Equus caballus Uncharacterized protein (DHRS4)

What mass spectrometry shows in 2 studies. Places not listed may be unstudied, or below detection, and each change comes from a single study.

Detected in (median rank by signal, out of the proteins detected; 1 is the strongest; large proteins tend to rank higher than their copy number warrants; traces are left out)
- right ventricle; rank 870 of 4600 (1 study)
- left ventricle; rank 950 of 3600 (2 studies, 810 to 1100)
- left atrium; rank 1100 of 3800 (2 studies, 930 to 1300)
- right atrium; rank 1300 of 3900 (2 studies, 1200 to 1400)